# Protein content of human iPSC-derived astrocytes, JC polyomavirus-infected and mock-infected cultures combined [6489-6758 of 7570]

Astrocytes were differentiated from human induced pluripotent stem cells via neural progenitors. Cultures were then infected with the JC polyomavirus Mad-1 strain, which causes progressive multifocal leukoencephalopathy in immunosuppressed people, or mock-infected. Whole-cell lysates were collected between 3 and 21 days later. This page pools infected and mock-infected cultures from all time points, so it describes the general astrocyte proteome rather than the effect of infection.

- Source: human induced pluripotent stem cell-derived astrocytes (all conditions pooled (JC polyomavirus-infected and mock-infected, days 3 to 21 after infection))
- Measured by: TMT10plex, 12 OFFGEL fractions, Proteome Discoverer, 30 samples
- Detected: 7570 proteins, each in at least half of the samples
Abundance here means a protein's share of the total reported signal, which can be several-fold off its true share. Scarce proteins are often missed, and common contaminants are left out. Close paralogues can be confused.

6489. UBX domain-containing protein 2A (UBXN2A); 2.4 ppm, detected in 20 of 30
6490. Upstream stimulatory factor 1 (USF1); 2.4 ppm
6491. Macrophage immunometabolism regulator (MACIR); 2.4 ppm
6492. Nuclear factor 1 C-type (NFIC); 2.4 ppm
6493. ADP-ribosylation factor-like protein 15 (ARL15); 2.4 ppm
6494. Rho GTPase-activating protein SYDE1 (SYDE1); 2.4 ppm
6495. Mitochondrial tRNA-specific 2-thiouridylase 1 (TRMU); 2.4 ppm
6496. Solute carrier family 30 (Zinc transporter), member 6, isoform CRA_b (SLC30A6); 2.4 ppm
6497. Mediator complex subunit 28 (MED28); 2.4 ppm
6498. Protein yippee-like 5 (YPEL5); 2.4 ppm
6499. Transcription factor 4 (TCF4); 2.4 ppm
6500. LIM domain-containing protein ajuba (AJUBA); 2.4 ppm
6501. Zinc finger protein ZIC 2 (ZIC2); 2.4 ppm, detected in 20 of 30
6502. Nuclear receptor subfamily 2 group C member 2 (NR2C2); 2.4 ppm
6503. Lysine-specific demethylase 9 (RSBN1); 2.4 ppm
6504. SLIT and NTRK-like protein 6 (SLITRK6); 2.4 ppm
6505. Checkpoint protein HUS1 (HUS1); 2.4 ppm
6506. Adenylate cyclase type 6 (ADCY6); 2.4 ppm
6507. Alkyl transferase (DHDDS); 2.4 ppm, detected in 20 of 30
6508. WD and tetratricopeptide repeats protein 1 (WDTC1); 2.4 ppm
6509. PR domain zinc finger protein 10 (PRDM10); 2.4 ppm
6510. Glutamate receptor ionotropic, kainate 2 (GRIK2); 2.4 ppm
6511. Headcase protein homolog (HECA); 2.4 ppm
6512. Cell division cycle protein 20 homolog (CDC20); 2.4 ppm
6513. Bromodomain and PHD finger-containing protein 3 (BRPF3); 2.4 ppm, detected in 20 of 30
6514. Tubulointerstitial nephritis antigen-like (TINAGL1); 2.4 ppm
6515. Mothers against decapentaplegic homolog 3 (SMAD3); 2.4 ppm
6516. NADH dehydrogenase [ubiquinone] 1 alpha subcomplex assembly factor 3 (NDUFAF3); 2.4 ppm
6517. Histone deacetylase 3 (HDAC3); 2.4 ppm, detected in 20 of 30
6518. Short transient receptor potential channel 4-associated protein (TRPC4AP); 2.4 ppm
6519. Guanylate-binding protein 3 (GBP3); 2.4 ppm
6520. F-box/WD repeat-containing protein 2 (FBXW2); 2.4 ppm, detected in 20 of 30
6521. Secretory carrier-associated membrane protein 5 (SCAMP5); 2.4 ppm, detected in 20 of 30
6522. Cytosolic iron-sulfur assembly component 2A (CIAO2A); 2.4 ppm
6523. Protein ENL (MLLT1); 2.4 ppm, detected in 20 of 30
6524. CREB-regulated transcription coactivator 3 (CRTC3); 2.4 ppm
6525. Integral membrane protein GPR180 (GPR180); 2.3 ppm
6526. Intraflagellar transport protein 46 homolog (IFT46); 2.3 ppm
6527. Transmembrane protein 160 (TMEM160); 2.3 ppm
6528. Fibrinogen silencer-binding protein (FSBP); 2.3 ppm
6529. Autophagy-related protein 2 homolog A (ATG2A); 2.3 ppm
6530. Multimerin-1 (MMRN1); 2.3 ppm
6531. Semaphorin-4C (SEMA4C); 2.3 ppm
6532. Adenylate cyclase type 3 (ADCY3); 2.3 ppm
6533. Membrane-bound transcription factor site-2 protease (MBTPS2); 2.3 ppm, detected in 29 of 30
6534. Retinoid isomerohydrolase (RPE65); 2.3 ppm
6535. Transcription termination factor 4, mitochondrial (MTERF4); 2.3 ppm, detected in 20 of 30
6536. Retinoblastoma-like protein 2 (RBL2); 2.3 ppm, detected in 20 of 30
6537. Pleckstrin homology domain-containing family O member 1 (PLEKHO1); 2.3 ppm
6538. Type-1 angiotensin II receptor-associated protein (AGTRAP); 2.3 ppm
6539. Integrin alpha-2 (ITGA2); 2.3 ppm
6540. Serine/threonine-protein kinase VRK2 (VRK2); 2.3 ppm
6541. Mitogen-activated protein kinase (MAPK12); 2.3 ppm
6542. Protein PIMREG (FAM64A); 2.3 ppm, detected in 20 of 30
6543. Alpha-ketoglutarate-dependent dioxygenase alkB homolog 4 (ALKBH4); 2.3 ppm
6544. T-box transcription factor TBX1 (TBX1); 2.3 ppm
6545. Vimentin-type intermediate filament-associated coiled-coil protein (VMAC); 2.3 ppm
6546. Zinc finger protein OZF (ZNF146); 2.3 ppm
6547. Thioredoxin domain-containing protein 16 (TXNDC16); 2.3 ppm
6548. Zinc finger protein 24 (ZNF24); 2.3 ppm, detected in 28 of 30
6549. Sorting nexin-25 (SNX25); 2.3 ppm
6550. Dol-P-Man:Man(5)GlcNAc(2)-PP-Dol alpha-1,3-mannosyltransferase (ALG3); 2.3 ppm, detected in 20 of 30
6551. Receptor expression-enhancing protein 6 (REEP6); 2.3 ppm
6552. Ly6/PLAUR domain-containing protein 3 (LYPD3); 2.3 ppm
6553. Ubiquitin-conjugating enzyme E2 J2 (UBE2J2); 2.3 ppm, detected in 20 of 30
6554. Adenylosuccinate synthetase isozyme 1 (ADSS1); 2.3 ppm
6555. Ras association domain-containing protein 3 (RASSF3); 2.3 ppm
6556. Transcription factor ETV6 (ETV6); 2.3 ppm, detected in 20 of 30
6557. Zinc finger protein 148 (ZNF148); 2.3 ppm
6558. Cytohesin-1 (CYTH1); 2.3 ppm, detected in 20 of 30
6559. Katanin p60 ATPase-containing subunit A1 (KATNA1); 2.2 ppm
6560. TNF receptor-associated factor 4 (TRAF4); 2.2 ppm
6561. NAD-dependent protein deacetylase sirtuin-3, mitochondrial (SIRT3); 2.2 ppm, detected in 20 of 30
6562. Plasma alpha-L-fucosidase (FUCA2); 2.2 ppm
6563. Choline-phosphate cytidylyltransferase B (PCYT1B); 2.2 ppm, detected in 20 of 30
6564. Clusterin-associated protein 1 (CLUAP1); 2.2 ppm
6565. Mitochondrial basic amino acids transporter (SLC25A29); 2.2 ppm
6566. RNA 2'-O-methyltransferase FBLL1 (FBLL1); 2.2 ppm
6567. Palmitoyl thioesterase CPT1C (CPT1C); 2.2 ppm
6568. Cyclin-L1 (CCNL1); 2.2 ppm
6569. Limbic system-associated membrane protein (LSAMP); 2.2 ppm
6570. Glycerol-3-phosphate acyltransferase 4 (GPAT4); 2.2 ppm, detected in 20 of 30
6571. Mediator of RNA polymerase II transcription subunit 6 (MED6); 2.2 ppm, detected in 20 of 30
6572. Forkhead box protein O1 (FOXO1); 2.2 ppm
6573. NEDD4-binding protein 2-like 2 (N4BP2L2); 2.2 ppm
6574. Calcium/calmodulin-dependent protein kinase kinase 1 (CAMKK1); 2.2 ppm
6575. Neuralized-like protein 4 (NEURL4); 2.2 ppm
6576. Kinesin-like protein (KIF3C); 2.2 ppm
6577. NF-kappa-B-activating protein (NKAP); 2.2 ppm
6578. [Histone H3]-trimethyl-L-lysine(4) demethylase (KDM5B); 2.2 ppm
6579. Ras-related protein Rab-3A (RAB3A); 2.2 ppm, detected in 20 of 30
6580. Proto-oncogene tyrosine-protein kinase Src (SRC); 2.2 ppm, detected in 20 of 30
6581. Leucine-rich repeat transmembrane protein FLRT3 (FLRT3); 2.2 ppm
6582. Mitochondrial enolase superfamily member 1 (ENOSF1); 2.2 ppm
6583. Refilin-B (RFLNB); 2.2 ppm, detected in 20 of 30
6584. Formin-binding protein 4 (FNBP4); 2.2 ppm
6585. Transmembrane 7 superfamily member 3 (TM7SF3); 2.2 ppm
6586. Leucine-zipper-like transcriptional regulator 1 (LZTR1); 2.2 ppm, detected in 20 of 30
6587. Kelch-like protein 42 (KLHL42); 2.2 ppm
6588. STE20-related kinase adapter protein alpha (STRADA); 2.2 ppm
6589. DNA damage-binding protein 2 (DDB2); 2.1 ppm
6590. Intraflagellar transport protein 22 homolog (IFT22); 2.1 ppm
6591. Inhibitor of growth protein 4 (ING4); 2.1 ppm, detected in 20 of 30
6592. Phosphatidylinositol-4-phosphate 3-kinase (PIK3C2B); 2.1 ppm
6593. Peroxisomal trans-2-enoyl-CoA reductase (PECR); 2.1 ppm
6594. Leucine-rich repeat-containing protein 41 (LRRC41); 2.1 ppm
6595. Protein phosphatase 1H (PPM1H); 2.1 ppm
6596. E3 ubiquitin-protein ligase HACE1 (HACE1); 2.1 ppm
6597. Zinc finger protein 106 (ZNF106); 2.1 ppm
6598. Galectin-8 (LGALS8); 2.1 ppm
6599. Ubiquitin carboxyl-terminal hydrolase (BAP1); 2.1 ppm, detected in 20 of 30
6600. C-Maf-inducing protein (CMIP); 2.1 ppm
6601. Ankyrin repeat domain-containing protein 26 (ANKRD26); 2.1 ppm
6602. Nucleus accumbens-associated protein 2 (NACC2); 2.1 ppm
6603. Leukocyte receptor cluster member 1 (LENG1); 2.1 ppm
6604. PR domain zinc finger protein 2 (PRDM2); 2.1 ppm, detected in 20 of 30
6605. Kelch repeat and BTB domain-containing protein 4 (KBTBD4); 2.1 ppm, detected in 21 of 30
6606. tRNA-uridine aminocarboxypropyltransferase 1 (DTWD1); 2.1 ppm
6607. Cell division cycle-associated protein 2 (CDCA2); 2.1 ppm, detected in 20 of 30
6608. Coiled-coil domain-containing protein 115 (CCDC115); 2.1 ppm, detected in 20 of 30
6609. 1-phosphatidylinositol 4,5-bisphosphate phosphodiesterase beta-4 (PLCB4); 2.1 ppm, detected in 20 of 30
6610. G/T mismatch-specific thymine DNA glycosylase (TDG); 2.1 ppm, detected in 20 of 30
6611. Peroxisomal membrane protein PEX16 (PEX16); 2.1 ppm
6612. Caspase recruitment domain-containing protein 19 (CARD19); 2.1 ppm
6613. Protein piccolo (PCLO); 2.1 ppm
6614. FGGY carbohydrate kinase domain-containing protein (FGGY); 2.1 ppm
6615. Syntaxin-2 (STX2); 2.1 ppm
6616. Endoplasmic reticulum membrane sensor NFE2L1 (NFE2L1); 2.1 ppm
6617. ATP synthase subunit s, mitochondrial (DMAC2L); 2.1 ppm, detected in 20 of 30
6618. Cilia- and flagella-associated protein 418 (CFAP418); 2.1 ppm
6619. Insulin-like growth factor-binding protein-like 1 (IGFBPL1); 2.1 ppm
6620. FH2 domain-containing protein 1 (FHDC1); 2.1 ppm, detected in 20 of 30
6621. H(+)/Cl(-) exchange transporter 6 (CLCN6); 2.1 ppm
6622. Transcription factor IIIB 90 kDa subunit (BRF1); 2.1 ppm, detected in 20 of 30
6623. Centrosomal AT-AC splicing factor (CENATAC); 2.1 ppm
6624. Nuclear distribution protein nudE-like 1 (NDEL1); 2.1 ppm
6625. Lysine-specific histone demethylase 1B (KDM1B); 2.1 ppm
6626. Protein FAM118A (FAM118A); 2.1 ppm
6627. FAD-linked sulfhydryl oxidase ALR (GFER); 2.1 ppm, detected in 20 of 30
6628. 52 kDa repressor of the inhibitor of the protein kinase (THAP12); 2.1 ppm
6629. DDB1- and CUL4-associated factor 5 (DCAF5); 2.1 ppm
6630. Acyl-CoA:lysophosphatidylglycerol acyltransferase 1 (LPGAT1); 2.1 ppm
6631. BEN domain-containing protein 3 (BEND3); 2.1 ppm
6632. Regulator of G-protein signaling 3 (RGS3); 2.1 ppm
6633. Type II inositol 1,4,5-trisphosphate 5-phosphatase (INPP5B); 2.1 ppm, detected in 29 of 30
6634. Thiosulfate sulfurtransferase/rhodanese-like domain-containing protein 2 (TSTD2); 2.1 ppm
6635. Heat shock factor protein 2 (HSF2); 2.1 ppm
6636. Calcium/calmodulin-dependent protein kinase type IV (CAMK4); 2.1 ppm
6637. Beta-enolase (ENO3); 2.1 ppm
6638. Spindle and kinetochore-associated protein 3 (SKA3); 2 ppm
6639. Beta-1,4-galactosyltransferase 7 (B4GALT7); 2 ppm
6640. BAG family molecular chaperone regulator 1 (BAG1); 2 ppm
6641. Zinc finger protein 281 (ZNF281); 2 ppm, detected in 20 of 30
6642. Mediator of RNA polymerase II transcription subunit 4 (MED4); 2 ppm
6643. 5'-AMP-activated protein kinase subunit gamma-2 (PRKAG2); 2 ppm
6644. Eukaryotic translation initiation factor 1 (EIF1); 2 ppm
6645. Nucleoporin NUP42 (NUP42); 2 ppm
6646. tRNA:m(4)X modification enzyme TRM13 homolog (TRMT13); 2 ppm
6647. Kinesin-like protein (KIF18B); 2 ppm
6648. Cytochrome P450 27C1 (CYP27C1); 2 ppm, detected in 20 of 30
6649. 12S rRNA N(4)-cytidine methyltransferase METTL15 (METTL15); 2 ppm
6650. GRAM domain-containing protein 2B (GRAMD3); 2 ppm
6651. Cytoplasmic tRNA 2-thiolation protein 2 (CTU2); 2 ppm
6652. Diacylglycerol kinase (DGKH); 2 ppm
6653. DNA damage-regulated autophagy modulator protein 2 (DRAM2); 2 ppm, detected in 20 of 30
6654. IQ motif and SEC7 domain-containing protein 2 (IQSEC2); 2 ppm
6655. Nuclear prelamin A recognition factor (NARF); 2 ppm
6656. Sideroflexin-2 (SFXN2); 2 ppm
6657. Zinc finger and BTB domain-containing protein 14 (ZBTB14); 2 ppm, detected in 20 of 30
6658. Nephrocystin-3 (NPHP3); 2 ppm
6659. CDP-diacylglycerol--glycerol-3-phosphate 3-phosphatidyltransferase (PGS1); 2 ppm
6660. Mitogen-activated protein kinase 11 (MAPK11); 2 ppm
6661. TM2 domain-containing protein 3 (TM2D3); 2 ppm
6662. Protein sprouty homolog 2 (SPRY2); 2 ppm
6663. TraB domain-containing protein (TRABD); 2 ppm
6664. Plakophilin-4 (PKP4); 2 ppm
6665. REST corepressor 1 (RCOR1); 2 ppm, detected in 20 of 30
6666. Microfibril-associated glycoprotein 4 (MFAP4); 2 ppm, detected in 20 of 30
6667. SH3KBP1-binding protein 1 (SHKBP1); 2 ppm
6668. Frizzled-6 (FZD6); 2 ppm
6669. Macrophage colony-stimulating factor 1 (CSF1); 2 ppm, detected in 20 of 30
6670. Protein C1orf43 (C1orf43); 2 ppm, detected in 20 of 30
6671. Zinc finger MYM-type protein 1 (ZMYM1); 2 ppm, detected in 20 of 30
6672. Small ribosomal subunit protein uS3m (MRPS24); 2 ppm
6673. Dystrophia myotonica WD repeat-containing protein (DMWD); 2 ppm
6674. Filamin-A-interacting protein 1 (FILIP1); 2 ppm
6675. Chromodomain-helicase-DNA-binding protein 6 (CHD6); 2 ppm
6676. Phosphatidylinositol 4,5-bisphosphate 3-kinase catalytic subunit beta isoform (PIK3CB); 2 ppm, detected in 20 of 30
6677. SET-binding protein (SETBP1); 2 ppm
6678. Autism susceptibility gene 2 protein (AUTS2); 2 ppm
6679. E3 ubiquitin-protein ligase RNF170 (RNF170); 1.9 ppm
6680. AP-4 complex subunit epsilon-1 (AP4E1); 1.9 ppm
6681. Polypeptide N-acetylgalactosaminyltransferase 4 (GALNT4); 1.9 ppm
6682. Heterogeneous nuclear ribonucleoprotein A1-like 2 (HNRNPA1L2); 1.9 ppm
6683. Serine/threonine-protein kinase (PRKD1); 1.9 ppm, detected in 20 of 30
6684. Tensin-2 (TNS2); 1.9 ppm
6685. AP complex subunit sigma (AP1S2); 1.9 ppm
6686. NF-kappa-B inhibitor-interacting Ras-like protein 1 (NKIRAS1); 1.9 ppm
6687. tRNA (guanine-N(7)-)-methyltransferase (METTL1); 1.9 ppm
6688. Ephrin type-B receptor 3 (EPHB3); 1.9 ppm
6689. Coiled-coil and C2 domain-containing protein 2A (CC2D2A); 1.9 ppm
6690. GPI-N-acetylgalactosamine transferase PGAP4 (PGAP4); 1.9 ppm, detected in 20 of 30
6691. Protein EFR3 homolog B (EFR3B); 1.9 ppm
6692. Ribosomal protein S6 kinase alpha-5 (RPS6KA5); 1.9 ppm
6693. Acetylcholinesterase (ACHE); 1.9 ppm
6694. DNA primase (PRIM1); 1.9 ppm, detected in 20 of 30
6695. E3 ubiquitin-protein ligase RNF19A (RNF19A); 1.9 ppm
6696. Sterol regulatory element-binding protein 2 (SREBF2); 1.9 ppm
6697. E3 ubiquitin-protein ligase SMURF2 (SMURF2); 1.9 ppm
6698. Zinc finger protein 185 (ZNF185); 1.9 ppm, detected in 20 of 30
6699. RecQ-mediated genome instability protein 1 (RMI1); 1.9 ppm
6700. GPI ethanolamine phosphate transferase 1 (PIGN); 1.9 ppm
6701. Transcription elongation factor, mitochondrial (TEFM); 1.9 ppm
6702. Death domain-containing protein CRADD (CRADD); 1.9 ppm
6703. A-kinase anchor protein 5 (AKAP5); 1.9 ppm
6704. Centlein (CNTLN); 1.9 ppm, detected in 20 of 30
6705. Guanine nucleotide-binding protein-like 3-like protein (GNL3L); 1.9 ppm
6706. E3 ubiquitin-protein ligase NRDP1 (RNF41); 1.9 ppm
6707. Torsin-2A (TOR2A); 1.9 ppm
6708. Kelch-like protein 36 (KLHL36); 1.9 ppm, detected in 20 of 30
6709. Neuronal calcium sensor 1 (NCS1); 1.9 ppm
6710. Threonine aspartase 1 (TASP1); 1.9 ppm, detected in 29 of 30
6711. Collagen alpha-1(XIII) chain (COL13A1); 1.9 ppm
6712. Mannosyl-oligosaccharide 1,2-alpha-mannosidase IA (MAN1A1); 1.9 ppm, detected in 20 of 30
6713. Protein SCAI (SCAI); 1.9 ppm
6714. U3 small nucleolar ribonucleoprotein protein IMP3 (IMP3); 1.9 ppm
6715. Membrane-associated tyrosine- and threonine-specific cdc2-inhibitory kinase (PKMYT1); 1.9 ppm, detected in 20 of 30
6716. Exocyst complex component (EXOC6); 1.9 ppm
6717. Dol-P-Man:Man(7)GlcNAc(2)-PP-Dol alpha-1,6-mannosyltransferase (ALG12); 1.9 ppm
6718. Dedicator of cytokinesis protein 11 (DOCK11); 1.9 ppm
6719. Kelch-like protein 7 (KLHL7); 1.9 ppm, detected in 20 of 30
6720. Transcription factor RFX4 (RFX4); 1.9 ppm
6721. Serine/arginine-rich splicing factor 12 (SRSF12); 1.9 ppm, detected in 20 of 30
6722. Mitochondrial glutathione transporter SLC25A40 (SLC25A40); 1.9 ppm
6723. tRNA wybutosine-synthesizing protein 3 homolog (TYW3); 1.9 ppm, detected in 20 of 30
6724. EF-hand and coiled-coil domain-containing protein 1 (EFCC1); 1.9 ppm
6725. Atrial natriuretic peptide receptor 2 (NPR2); 1.9 ppm
6726. Lysyl oxidase homolog 1 (LOXL1); 1.9 ppm
6727. Poly [ADP-ribose] polymerase tankyrase-1 (TNKS); 1.9 ppm
6728. Protein Wnt-9a (WNT9A); 1.9 ppm, detected in 20 of 30
6729. TAF5-like RNA polymerase II p300/CBP-associated factor-associated factor 65 kDa subunit 5L (TAF5L); 1.9 ppm
6730. Coiled-coil domain-containing protein 117 (CCDC117); 1.9 ppm
6731. Transcriptional activator MN1 (MN1); 1.9 ppm, detected in 20 of 30
6732. Basal cell adhesion molecule (BCAM); 1.8 ppm
6733. Transcription factor IIIA (GTF3A); 1.8 ppm
6734. E3 ubiquitin-protein ligase CHFR (CHFR); 1.8 ppm
6735. Mitogen-activated protein kinase kinase kinase 5 (MAP3K5); 1.8 ppm
6736. Tolloid-like protein 2 (TLL2); 1.8 ppm, detected in 20 of 30
6737. Iron-sulfur cluster assembly 2 homolog, mitochondrial (ISCA2); 1.8 ppm, detected in 20 of 30
6738. Ceramide-1-phosphate transfer protein (CPTP); 1.8 ppm
6739. Sp110 nuclear body protein (SP110); 1.8 ppm
6740. Angiomotin (AMOT); 1.8 ppm
6741. C2 domain-containing protein 2 (C2CD2); 1.8 ppm
6742. Glycosyltransferase 8 domain-containing protein 2 (GLT8D2); 1.8 ppm
6743. Protein-arginine deiminase type-1 (PADI1); 1.8 ppm, detected in 20 of 30
6744. F-box-like/WD repeat-containing protein TBL1X (TBL1X); 1.8 ppm
6745. Sodium-coupled neutral amino acid symporter 1 (SLC38A1); 1.8 ppm, detected in 20 of 30
6746. Cdc42 effector protein 3 (CDC42EP3); 1.8 ppm, detected in 20 of 30
6747. Zinc finger protein-like 1 (ZFPL1); 1.8 ppm
6748. Coiled-coil-helix-coiled-coil-helix domain-containing protein 5 (CHCHD5); 1.8 ppm
6749. snRNA-activating protein complex subunit 3 (SNAPC3); 1.8 ppm
6750. Pseudouridylate synthase PUS7L (PUS7L); 1.8 ppm, detected in 20 of 30
6751. Protein-serine O-palmitoleoyltransferase porcupine (PORCN); 1.8 ppm
6752. Pleckstrin homology domain-containing family G member 5 (PLEKHG5); 1.8 ppm
6753. cAMP-regulated phosphoprotein 21 (ARPP21); 1.8 ppm
6754. Leukemia inhibitory factor receptor (LIFR); 1.8 ppm
6755. Erythroid differentiation-related factor 1 (EDRF1); 1.8 ppm
6756. BTB/POZ domain-containing adapter for CUL3-mediated RhoA degradation protein 2 (TNFAIP1); 1.8 ppm
6757. S-adenosyl-L-methionine-dependent tRNA 4-demethylwyosine synthase TYW1 (TYW1); 1.8 ppm
6758. Small ribosomal subunit protein bS21m (MRPS21); 1.8 ppm